== Protein abundance in human NGN2-induced neurons 18 days after induction [1-378 of 9831] ==

Human induced pluripotent stem cells were converted into neurons by forced expression of NGN2 (neurogenin-2), a proneural transcription factor that rapidly produces largely glutamatergic neurons. The neurons were replated onto mouse glia and kept in neurobasal medium with BDNF and NT3, then harvested 18 days after induction for deep label-free proteomics searched against human sequences.

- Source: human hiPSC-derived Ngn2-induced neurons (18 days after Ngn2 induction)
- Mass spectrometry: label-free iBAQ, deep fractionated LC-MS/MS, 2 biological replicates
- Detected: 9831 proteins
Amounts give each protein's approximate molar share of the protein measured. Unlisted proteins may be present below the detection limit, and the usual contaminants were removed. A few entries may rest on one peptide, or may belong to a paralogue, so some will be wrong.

gene_name	accession	share (ppm)
ACTG1	P63261	41000
TUBA1C	Q9BQE3	40000
TUBB2A	Q13885	31000
H4C1	P62805	21000
INA	Q16352	17000
VIM	P08670	15000
HSPA8	P11142	13000
H3C1	P68431	12000
GAPDH	P04406	12000
DPYSL2	Q16555	12000
NEFM	P07197	11000
HSP90AA1	P07900	10000
EEF1A1	P68104	9300
DYNC1H1	Q14204	8500
DPYSL3	Q14195	8300
MAP1B	P46821	7900
H2AC18	Q6FI13	7000
NEFL	P07196	6100
H2BC12	O60814	6000
UCHL1	P09936	5400
PRDX1	Q06830	5100
YWHAE	P62258	5000
ATP1A3	P13637	5000
TUBB	P07437	4900
BASP1	P80723	4800
CLTC	Q00610	4500
PRPH	P41219	4300
HSP90AB1	P08238	4200
TUBB3	Q13509	4100
CRMP1	Q14194	4000
ATP5F1A	P25705	4000
LDHB	P07195	4000
PKM	P14618	3700
PPIA	P62937	3700
EEF2	P13639	3500
YWHAZ	P63104	3500
SPTAN1	Q13813	3300
GAP43	P17677	3100
DPYSL5	Q9BPU6	3000
RPL14	P50914	2900
TPI1	P60174	2900
HSPD1	P10809	2900
SPTBN1	Q01082	2800
GDI1	P31150	2800
HNRNPU	Q00839	2700
MAP2	P11137	2700
RPS27A	P62979	2600
HNRNPA2B1	P22626	2500
PGK1	P00558	2500
TUBB2B	Q9BVA1	2500
ACTA2	P62736	2400
MYH10	P35580	2400
HNRNPA1	P09651	2300
HSPA5	P11021	2300
ATP5F1B	P06576	2300
MAPT	P10636	2300
FSCN1	Q16658	2300
CFL1	P23528	2300
TKT	P29401	2300
YWHAH	Q04917	2300
H1-4	P10412	2300
NES	P48681	2300
CALM3	P0DP25	2100
GNB1	P62873	2100
PRKDC	P78527	2100
UBA1	P22314	2100
EIF4A1	P60842	2000
HSPE1	P61604	2000
FASN	P49327	2000
NCAM1	P13591	2000
HSP90B1	P14625	1900
STMN1	P16949	1900
NME1	P15531	1900
CKB	P12277	1900
HNRNPK	P61978	1900
PRDX2	P32119	1900
LMNB1	P20700	1700
HK1	P19367	1700
SLC25A6	P12236	1700
HSPA1B	P0DMV9	1700
ENO1	P06733	1600
YWHAG	P61981	1600
CCT3	P49368	1600
GNAO1	P09471	1600
H1-5	P16401	1600
DCLK1	O15075	1500
YWHAQ	P27348	1500
MDH2	P40926	1500
KIF5C	O60282	1500
FABP7	O15540	1500
ALDOA	P04075	1500
FLNA	P21333	1500
RTN4	Q9NQC3	1400
SFPQ	P23246	1400
DHX9	Q08211	1400
GNA13	Q14344	1400
HNRNPM	P52272	1400
NONO	Q15233	1400
SLC27A3	Q5K4L6	1300
GPI	P06744	1300
TUFM	P49411	1300
CCT8	P50990	1300
PEBP1	P30086	1300
DPYSL4	O14531	1300
CRABP1	P29762	1300
PPP2R1A	P30153	1300
WDR1	O75083	1300
VCP	P55072	1200
ILF3	Q12906	1200
DDX5	P17844	1200
DCX	O43602	1200
GFAP	P14136	1200
CCT5	P48643	1200
RPS3A	P61247	1200
PDIA3	P30101	1200
RPL7	P18124	1200
PFN1	P07737	1200
EEF1G	P26641	1200
MATR3	P43243	1200
ATP6V1A	P38606	1200
HSPA9	P38646	1100
NCL	P19338	1100
STIP1	P31948	1100
RAN	P62826	1100
SLC25A3	Q00325	1100
PAFAH1B3	Q15102	1100
RPS9	P46781	1100
H3-7	Q5TEC6	1100
HNRNPC	P07910	1100
CCT2	P78371	1100
HMGB1	P09429	1100
ANXA2	P07355	1100
ANK2	Q01484	1100
TAGLN3	Q9UI15	1100
CAND1	Q86VP6	1100
HNRNPH1	P31943	1100
PGD	P52209	1100
RPS3	P23396	1100
ATP1B1	P05026	1100
IGF2BP1	Q9NZI8	1100
VDAC1	P21796	1000
HNRNPL	P14866	1000
CKAP4	Q07065	1000
MDH1	P40925	1000
LRPPRC	P42704	1000
PAFAH1B1	P43034	1000
TRAP1	Q12931	1000
TUBB4B	P68371	1000
RPS13	P62277	980
MSN	P26038	980
PGAM1	P18669	980
VDAC2	P45880	980
NSF	P46459	970
IDH2	P48735	970
CCT4	P50991	960
MIF	P14174	950
STXBP1	P61764	950
MARCKS	P29966	940
CCT6A	P40227	930
L1CAM	P32004	930
RAC1	P63000	930
ACTN4	O43707	920
CCT7	Q99832	910
MYH9	P35579	910
VAT1	Q99536	910
DDX39B	Q13838	910
ACLY	P53396	900
RPL4	P36578	900
XRCC6	P12956	890
RTN3	O95197	890
RPL7A	P62424	890
PDIA4	P13667	890
NPEPPS	P55786	880
AP2B1	P63010	880
RBMX	P38159	870
MACF1	Q9UPN3	870
KLC1	Q07866	860
HSPA4	P34932	850
RBP1	P09455	850
SEPTIN11	Q9NVA2	850
IDH1	O75874	850
TCP1	P17987	840
YWHAB	P31946	830
HYOU1	Q9Y4L1	830
PYGB	P11216	830
ACOT7	O00154	830
AHCY	P23526	820
ARF3	P61204	820
RPS16	P62249	820
HNRNPA3	P51991	820
RPS2	P15880	820
GANAB	Q14697	820
MAP1LC3B2	A6NCE7	810
PHB2	Q99623	810
RUFY3	Q7L099	810
FKBP4	Q02790	810
CAP1	Q01518	800
DDX17	Q92841	790
PLEC	Q15149	790
RAB35	Q15286	790
KIF20B	Q96Q89	790
NPM1	P06748	780
RPS20	P60866	780
GOT2	P00505	770
CORO1C	Q9ULV4	760
MYO5A	Q9Y4I1	740
PCBP1	Q15365	740
SNCG	O76070	740
SYNCRIP	O60506	740
RPN1	P04843	730
GDI2	P50395	730
DCTN1	Q14203	730
XRCC5	P13010	730
PSMA6	P60900	730
RAB7A	P51149	730
PARK7	Q99497	730
DBN1	Q16643	730
MAP4	P27816	720
ARPC2	O15144	710
RPL18	Q07020	710
HNRNPDL	O14979	700
GNAI2	P04899	700
ANXA5	P08758	700
RTN1	Q16799	690
RPS4X	P62701	690
ATP5PO	P48047	690
KPNB1	Q14974	690
COTL1	Q14019	680
HNRNPD	Q14103	670
RPS25	P62851	670
FABP5	Q01469	670
EPRS1	P07814	670
RPS8	P62241	660
PARP1	P09874	660
PFKM	P08237	660
PRDX5	P30044	660
RAB11B	Q15907	660
RPL6	Q02878	650
ACO2	Q99798	640
RPSA	P08865	640
RPS11	P62280	640
NNT	Q13423	640
LMNB2	Q03252	640
GNG2	P59768	640
EPB41L3	Q9Y2J2	640
CAPZB	P47756	630
PHGDH	O43175	630
SNRNP200	O75643	630
HSPH1	Q92598	630
ATP5PB	P24539	620
RPL13	P26373	620
ENO2	P09104	620
CS	O75390	620
PSMD2	Q13200	620
HNRNPR	O43390	610
P4HB	P07237	610
MAPRE1	Q15691	610
SARS1	P49591	610
APMAP	Q9HDC9	610
GSTP1	P09211	600
SPTBN2	O15020	600
SCRN1	Q12765	600
LDHA	P00338	600
TOP2B	Q02880	590
IMMT	Q16891	590
HP1BP3	Q5SSJ5	590
EEF1A2	Q05639	580
ATP6V1B2	P21281	580
EEF1D	P29692	580
DNM1	Q05193	570
LRP1	Q07954	570
FERMT2	Q96AC1	570
HUWE1	Q7Z6Z7	570
COPA	P53621	570
SEPTIN7	Q16181	560
RUVBL2	Q9Y230	560
ANXA6	P08133	560
FUBP1	Q96AE4	560
MACROH2A1	O75367	550
CNTN1	Q12860	550
RPL8	P62917	550
PRKAR2A	P13861	550
GPC2	Q8N158	550
FLNC	Q14315	550
CSE1L	P55060	540
RACK1	P63244	530
RPL5	P46777	530
SERPINH1	P50454	530
MARCKSL1	P49006	530
ALDH7A1	P49419	530
TRIM28	Q13263	520
RPS14	P62263	520
EIF4A3	P38919	520
SFXN1	Q9H9B4	510
FUS	P35637	510
MAP6	Q96JE9	510
PA2G4	Q9UQ80	500
ADD2	P35612	500
KHSRP	Q92945	500
EDIL3	O43854	500
ELAVL4	P26378	500
GLUD1	P00367	500
COX4I1	P13073	500
CEP170	Q5SW79	500
PLD3	Q8IV08	500
DARS1	P14868	490
PSMD3	O43242	490
EPB41L1	Q9H4G0	490
MACROH2A2	Q9P0M6	490
RALY	Q9UKM9	490
RAB3C	Q96E17	490
PPIB	P23284	480
PFN2	P35080	480
ADD1	P35611	480
TALDO1	P37837	480
ATP2A2	P16615	480
PDCD6IP	Q8WUM4	480
SRI	P30626	480
DDAH2	O95865	470
RPL27A	P46776	470
RAB15	P59190	470
UBE2V1	Q13404	470
CKAP5	Q14008	460
DDAH1	O94760	460
RPLP0	P05388	460
PAK2	Q13177	460
SERPINB9	P50453	460
DYNC1LI1	Q9Y6G9	450
PRPF8	Q6P2Q9	450
ATP5F1C	P36542	450
DSTN	P60981	450
RPS15A	P62244	440
PGM2L1	Q6PCE3	440
PSMD11	O00231	440
AARS1	P49588	440
HADHA	P40939	440
FKBP3	Q00688	440
USP5	P45974	440
LAMA5	O15230	440
NDUFA13	Q9P0J0	430
VDAC3	Q9Y277	430
CORO1A	P31146	430
PABPC4	Q13310	430
CANX	P27824	430
VPS35	Q96QK1	430
RAP1GDS1	P52306	420
PSMC1	P62191	420
EIF3A	Q14152	420
KIF21A	Q7Z4S6	420
MTHFD1	P11586	420
TBCA	O75347	420
CLASP2	O75122	420
PSMD13	Q9UNM6	410
DDX3X	O00571	410
PSMB5	P28074	410
RAB6A	P20340	410
UBR4	Q5T4S7	410
KTN1	Q86UP2	410
ACTR2	P61160	410
ANP32A	P39687	400
CALR	P27797	400
OGA	O60502	400
CSNK2A1	P68400	400
NUMA1	Q14980	400
RHOA	P61586	400
ARPC1A	Q92747	400
YARS1	P54577	400
CTSD	P07339	400
RPL3	P39023	400
RAB2B	Q8WUD1	390
TBCB	Q99426	390
CNDP2	Q96KP4	390
ARPC4	P59998	390
RPS26	P62854	390
ACTR3	P61158	390
PSMC2	P35998	390
EIF4A2	Q14240	390
PLXNA4	Q9HCM2	390

Neuronal cytoskeletal proteins rank near the top, including alpha-internexin (INA), neurofilaments NEFM and NEFL, peripherin (PRPH), TUBB3, MAP1B, MAP2 and the CRMP family (DPYSL2, DPYSL3, DPYSL5), together with GAP43 and the neuronal sodium pump subunit ATP1A3. Peripherin is typical of peripheral and sensory neurons, a feature often reported for NGN2-induced neurons. Because the cultures contained mouse glia, some highly conserved proteins such as vimentin may partly come from glial cells. The replicates are separate differentiation batches from a single iPSC line, not neurons from different individuals.